Homo sapiens DTL Denticleless protein homolog (entries 1 to 170 of 340)

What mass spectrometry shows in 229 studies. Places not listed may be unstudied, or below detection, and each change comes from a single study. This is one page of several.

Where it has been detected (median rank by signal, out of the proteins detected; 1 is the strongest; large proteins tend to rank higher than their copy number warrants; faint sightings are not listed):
* MFM223 and MDA-MB-231 cells: no. 380 of 6900 (1 study)
* germinal vesicle oocytes: no. 980 of 6000 (1 study)
* T-REx-293 cells: no. 1600 of 8900 (1 study)
* HCC1937 cells: no. 1200 of 4100 (1 study)
* BT-20 cells: no. 1200 of 4000 (1 study)
* 2-cell embryo: no. 1600 of 6100 (1 study)
* T-ALL cells: no. 2200 of 7500 (1 study)
* OCI cells: no. 1500 of 2900 (1 study)
* MDA-MB-415 cells: no. 1900 of 4000 (1 study)
* trophectoderm-like cells: no. 2700 of 8600 (1 study)
* K029A cells: no. 2400 of 6600 (1 study)
* Jurkat cells: no. 2700 of 7200 (8 studies, middle half 2400 to 3000)
* HL-60 cells: no. 2500 of 5900 (1 study)
* SCaBER cells: no. 2400 of 5400 (1 study)
* lymphoma cell lines: no. 3400 of 9100 (1 study)
* RC-K8 cells: no. 3100 of 7800 (1 study)
* SK-N-BE(2) cells: no. 3200 of 7600 (1 study)
* HAP1 cells: no. 3100 of 7100 (9 studies, middle half 2900 to 3600)
* SEM cells: no. 3400 of 8100 (1 study)
* MOLT-4 cells: no. 2900 of 5600 (2 studies, 1900 to 3900)
* SNU-C5 cells: no. 3500 of 8000 (1 study)
* JJN-3 cells: no. 3600 of 8400 (1 study)
* SNU-C5 cells (Homo sapiens with Escherichia coli): no. 3700 of 9100 (1 study)
* MD55A3 cells: no. 3500 of 7700 (1 study)
* KBM-7 cells: no. 3500 of 7500 (1 study)
* SK-MEL-28 cells: no. 4200 of 11000 (1 study)
* MEG-01 cells: no. 3500 of 7400 (1 study)
* LM2 cells: no. 3500 of 7400 (1 study)
* NALM-6 cells: no. 3700 of 8100 (1 study)
* fibroblasts (Homo sapiens with Human betaherpesvirus 5): no. 3400 of 6900 (1 study)
* A375 cells: no. 3800 of 8000 (3 studies, 3400 to 4200)
* OCI-Ly1 cells: no. 3800 of 7900 (1 study)
* induced pluripotent stem cells: no. 3700 of 7800 (10 studies, middle half 3400 to 4000)
* U937 cells: no. 3700 of 7300 (1 study)
* MM.1S cells: no. 3800 of 7600 (2 studies, 2700 to 4800)
* HEK293T cells: no. 3600 of 7000 (17 studies, middle half 2600 to 4100)
* prostate cancer cells: no. 4000 of 8400 (2 studies, 2400 to 5600)
* ovarian clear cell carcinoma cells: no. 3400 of 6100 (1 study)
* T cells: no. 2900 of 4400 (1 study)
* HT-29 cells: no. 3700 of 7100 (2 studies, 2200 to 5200)
* Kasumi-1 cells: no. 2900 of 4200 (1 study)
* embryoid bodies: no. 3800 of 7200 (1 study)
* embryonic stem cells: no. 4300 of 9000 (3 studies, 3700 to 4800)
* glioblastoma cells: no. 3900 of 7200 (1 study)
* Flp-In 293 cells: no. 4000 of 7700 (1 study)
* Merkel cell carcinoma xenograft tumor (Homo sapiens with Mus musculus): no. 4800 of 11000 (1 study)
* OCI-AML2 cells: no. 3100 of 4400 (1 study)
* MIA PaCa-2 cells: no. 4100 of 7800 (2 studies, 2800 to 5300)
* NCI-H929 cells: no. 4300 of 8500 (1 study)
* HaCaT cells: no. 3600 of 5800 (1 study)
* MEL202 R625G-DEG cells: no. 4200 of 7900 (1 study)
* U2OS cells: no. 4200 of 8000 (5 studies, 3700 to 6200)
* MDA-MB-468 cells: no. 4900 of 11000 (1 study)
* HaCaT cells (Homo sapiens with Human alphaherpesvirus 1): no. 3600 of 5800 (1 study)
* 293T cells (Homo sapiens with Severe acute respiratory syndrome coronavirus 2): no. 4200 of 7600 (1 study)
* 293T cells: no. 4200 of 7600 (1 study)
* T24 cells: no. 3700 of 5700 (1 study)
* SW620 cells: no. 4200 of 7300 (2 studies, 3800 to 4500)
* A549-ACE2 cells: no. 3900 of 6300 (1 study)
* HEK293 cells: no. 4300 of 7500 (18 studies, middle half 3800 to 4600)
* MDA-MB-231 cells: no. 4200 of 7100 (6 studies, 2300 to 6500)
* SH-SY5Y cells: no. 4500 of 8400 (7 studies, 3700 to 6100)
* pluripotent stem cells: no. 3800 of 5600 (1 study)
* HCT116 cells: no. 4500 of 7800 (7 studies, 3900 to 6000)
* blastocyst: no. 3900 of 5800 (1 study)
* Flp-In T-REx 293 cells: no. 4700 of 8300 (1 study)
* SUM159PT cells: no. 4300 of 6800 (2 studies)
* MCF-7 cells: no. 4300 of 6900 (4 studies, 2300 to 5000)
* K562 cells: no. 4500 of 7700 (8 studies, middle half 3900 to 5100)
* Huh7 cells: no. 4600 of 7900 (4 studies, 4400 to 5600)
* Huh7 cells (Homo sapiens with Severe acute respiratory syndrome coronavirus 2): no. 4500 of 7600 (1 study)
* HEK293 Flp-In cells: no. 4800 of 8400 (1 study)
* HT-1080 cells: no. 4900 of 8900 (1 study)
* A2780 cells: no. 4600 of 7600 (2 studies, 4400 to 4800)
* MelJuSo cells: no. 4300 of 6700 (1 study)
* OECM-1 cells: no. 4400 of 6700 (1 study)
* TIG-3 cells: no. 4500 of 6700 (1 study)
* H460 cells: no. 4500 of 6500 (1 study)
* fibroblasts: no. 4700 of 7200 (2 studies, 4600 to 4700)
* KM12SM cells: no. 4500 of 6700 (1 study)
* BE(2)-C cells: no. 4800 of 7400 (1 study)
* neural progenitor cells: no. 4800 of 7500 (2 studies, 4600 to 5000)
* A549-ACE2 cells (Homo sapiens with Severe acute respiratory syndrome coronavirus 2): no. 4400 of 6300 (1 study)
* HFFF-TERT fibroblasts (Homo sapiens with Human betaherpesvirus 5): no. 4700 of 7000 (2 studies, 4200 to 5200)
* LS180 cells: no. 5900 of 11000 (1 study)
* HFFF-TERT fibroblasts (Homo sapiens with human cytomegalovirus): no. 4800 of 7300 (1 study)
* D283 Med cells: no. 5500 of 9600 (1 study)
* QBI-293 cells: no. 4700 of 7000 (1 study)
* OPM-2 cells: no. 5100 of 8100 (1 study)
* LP-1 cells: no. 5200 of 8100 (1 study)
* SaOS-2 cells: no. 4800 of 7000 (1 study)
* Mast97 cells: no. 5500 of 8700 (1 study)
* LPS141 cells: no. 5300 of 8200 (1 study)
* foreskin fibroblasts: no. 5600 of 9000 (1 study)
* MAST109 cells: no. 5500 of 8700 (1 study)
* 1321N1 cells: no. 6300 of 11000 (1 study)
* NCI-H660 cells: no. 6000 of 9500 (1 study)
* HepG2 cells: no. 5600 of 8200 (2 studies, 5400 to 5700)
* HMC3 cells: no. 5600 of 8200 (1 study)
* KYSE-270 cells: no. 5700 of 8300 (1 study)
* IMR-90 cells: no. 5800 of 8500 (1 study)
* PANC-1 cells: no. 5900 of 8600 (1 study)
* SW480 cells: no. 5900 of 8500 (3 studies, 3800 to 6200)
* PC-3 cells: no. 6100 of 9000 (1 study)
* iPSC-derived cardiomyocytes: no. 7400 of 11000 (1 study)

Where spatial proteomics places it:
* nucleus: NCI-H1975 cells, NCI-H2009 cells, NCI-H727 cells, Flp-In 293 cells

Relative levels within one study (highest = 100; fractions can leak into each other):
* HCC1937 cells 100, HCC1954 cells 74, SK-BR-3 cells 70, LCC2 cells 62, down to MCF7 cells 39
* T47D cells 100, HCC38 cells 94, MDA-MB-157 cells 77, SUM149PT cells 75, down to HCC1419 cells 39
* induced pluripotent stem cells 100, embryoid bodies 60, foreskin fibroblasts 20
* induced pluripotent stem cells 100, HT-29 cells 50, RKO cells 49
* embryonic stem cells 100, foreskin fibroblasts 49, embryoid bodies 49
* Jurkat cells 100, MOLT-3 cells 87, 697 cells 86, MHH-CALL-3 cells 81, down to COG-LL-355h cells 34
* Jurkat cells 100, HEK293T cells 61, CAL-33 cells 30, SK-N-AS cells 24
* PH5CH hepatocytes 100, Huh7 cells 56, HLF cells 47, HLE cells 46, down to PLC/PRF/5 cells 16
* PH5CM-LTb1 cells 100, PH5CH cells 87, PH5CH-LTm cells 83, Huh7 cells 49, down to PLC/PRF/5 cells 14
* K562 cells 100, MOLM-16 cells 54, NOMO-1 cells 31

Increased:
* primary B cells isolated from human peripheral blood and cultured; EBV infection (2 days) vs uninfected: 2.1× (n=3)
* primary B cells isolated from human peripheral blood and cultured; EBV infection (4 days) vs uninfected: 9× (n=3)
* primary B cells isolated from human peripheral blood and cultured; EBV infection (7 days) vs uninfected: 5.7× (n=3)
* primary B cells isolated from human peripheral blood and cultured; EBV infection (14 days) vs uninfected: 5× (n=3)
* primary B cells isolated from human peripheral blood and cultured; EBV infection (28 days) vs uninfected: 3.7× (n=3)
* human Calu-3 lung adenocarcinoma cells; alpha variant SARS-CoV-2 (7 days) vs not infected: 1.4× (n=3)
* human HCT116 colorectal cancer cells; BRG1 knockout after 8 months vs early time point: 1.4× (n=2)
* human HEK293T cells; MLN4924 (2 µM, 24 h) vs DMSO: 2.5× (n=3)
* human HEK293T cells; MG132 vs DMSO in complete medium: 2.5× (n=4)
* human HEK293T cells; MLN4924 vs DMSO in complete medium: 2.7× (n=4)
* human HEK293T cells; MG132 vs DMSO in cysteine-free medium: 2.5× (n=4)
* human HEK293T cells; MLN4924 vs DMSO in cysteine-free medium: 2.5× (n=4)
* human HFFF-TERT fibroblasts; MG132 (from 2 h after infection) vs no MG132, in vaccinia virus infection at 12 h: 1.6× (n=3)
* human HT-1080 fibrosarcoma cells; elesclomol with CuCl2 vs vehicle (DMSO): 1.7× (n=3)
* human HT-1080 cells; NCGC-6782 (1 µM, 24 h) vs DMSO: 2.4× (n=4)
* human hTERT-RPE-1 cells synchronised with palbociclib; 6 h (S phase) vs 0 h after release from palbociclib arrest: 3.4× (n=2)
* human hTERT-RPE-1 cells synchronised with palbociclib; 10 h (G2) vs 0 h after release from palbociclib arrest: 2.8× (n=2)
* human hTERT-RPE-1 cells synchronised with palbociclib; 15 h (M/early G1) vs 0 h after release from palbociclib arrest: 2.5× (n=2)
* human IMR90 lung fibroblasts; 8 uM Bortezomib (4 h) vs untreated, proliferative cells: 1.6× (n=4)
* human IMR90 lung fibroblasts; 8 uM Bortezomib (4 h) vs untreated, senescent cells: 1.7× (n=4)
* human induced pluripotent stem cells 201B7 vs human dermal fibroblasts HDF1388 in culture; iPSC 201B7 vs parental dermal fibroblasts: quantified only in iPSC (n=3)
* human NGN3-inducible iPSC-derived neurons (NGN3m line) differentiated in culture; day 1 vs day 0 of doxycycline-induced NGN3 differentiation: 1.6× (n=3)
* human K029A melanoma cells; pitavastatin plus GGPP vs pitavastatin alone, in BRAF-inhibitor resistant cells: 2.3× (n=3)
* early-stage non-small cell lung cancer tumours; squamous cell carcinoma vs adenocarcinoma: 1.6× (n=32)
* early-stage non-small cell lung cancer tumours; large cell carcinoma vs adenocarcinoma: 1.5× (n=22)
* early-stage non-small cell lung cancer tumours; large cell neuroendocrine carcinoma vs adenocarcinoma: 2.1× (n=10)
* human OPM2 multiple myeloma cells; 3 nM carfilzomib (16 h) vs DMSO: 1.7× (n=3)
* human PaTu-8902 pancreatic cancer cells; 5 uM brequinar (24 h) vs DMSO: 1.3× (n=3)
* human PaTu-8988T pancreatic cancer cells; 5 uM brequinar (24 h) vs DMSO: 1.6× (n=3)
* human PSN1 pancreatic cancer cells; JNJ-64619178 plus indisulam (96 h) vs DMSO: 1.6× (n=8)
* human SK-N-BE2 neuroblastoma cells; VZV infection (22 h) vs uninfected: 1.7× (n=4)
* human U251 glioblastoma cells under continuous temozolomide treatment; temozolomide for 21 days vs untreated: 1.7× (n=5)
* chromatin fraction of human U2OS ARH3 knockout cells; olaparib vs DMSO, both ARH3 knockout with 90 min H2O2: 2.1× (n=4)

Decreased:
* human A375 melanoma cells; vemurafenib (24 h) vs untreated: quantified only in untreated (n=3)
* human A375 melanoma cells; riboflavin-deficient vs 1 µM riboflavin medium, 144 h: 1.5× (n=5)
* human A431 epidermoid carcinoma cells; gefitinib (48 h) vs untreated, both with control siRNA: 1.8× (n=3)
* human A431 epidermoid carcinoma cells; gefitinib (48 h) vs untreated, both with BCL6 siRNA: 1.8× (n=3)
* human A549 lung epithelial cells; A. baumannii outer membrane vesicles (100 μg/ml, 3 h) vs PBS: 1.7× (n=5)
* human A549-ACE2 cells; SARS-CoV-2 infection (24 h) vs uninfected: 1.4× (n=2)
* human A673 Ewing sarcoma cells with doxycycline-inducible EWSR1-FLI1 shRNA; doxycycline-induced EWSR1-FLI1 knockdown vs untreated: 2.8× (n=3)
* differentiated polarized monolayers of human ARPE-19 cells; LPS (24 h) vs untreated: 1.5× (n=3)
* human BT474 breast cancer cells; 20 µM E2 vs untreated: 1.9× (n=4)
* 10-week cortical organoids differentiated from human induced pluripotent stem cells vs human induced pluripotent stem cells (UCLiOO017-A-1 line); cortical organoids (IDMA medium) vs undifferentiated iPSCs: quantified only in iPSC (n=3)
* cultured human cells (FamB set); Torin plus ATR inhibitor vs Torin alone: 1.6× (n=4)
* embryoid bodies differentiated from human hi12 iPSCs vs human hi12 induced pluripotent stem cells; embryoid bodies vs iPSCs: 1.6× (n=3)
* embryoid bodies differentiated from human H9 embryonic stem cells vs human H9 embryonic stem cells; embryoid body differentiation vs undifferentiated stem cells: 1.6× (n=3)
* embryoid bodies differentiated from human HS980 embryonic stem cells vs human HS980 embryonic stem cells; embryoid body differentiation vs undifferentiated stem cells: 2.1× (n=3)
* human EW-1 Ewing sarcoma cells with doxycycline-inducible EWSR1-FLI1 shRNA; doxycycline-induced EWSR1-FLI1 knockdown vs untreated: 2.1× (n=3)
* human EW-22 Ewing sarcoma cells with doxycycline-inducible EWSR1-FLI1 shRNA; doxycycline-induced EWSR1-FLI1 knockdown vs untreated: 2200× (n=3)
* human EW-3 Ewing sarcoma cells with doxycycline-inducible EWSR1-ERG shRNA; doxycycline-induced EWSR1-ERG knockdown vs untreated: 2.8× (n=3)
* human HCC827 lung adenocarcinoma cells; gefitinib-resistant HCC827/GR vs parental HCC827: quantified only in HCC827 parental (n=3)
* human HEK293 cells; BI03058451 (1 µM, 24 h) vs DMSO: 2.2× (n=3)
* human HEK293 cells; cycloheximide (100 µg/ml, 24 h) vs DMSO: 2× (n=3)
* human HEK293 cells; CC-885 (1 µM, 24 h) vs DMSO: 2.1× (n=3)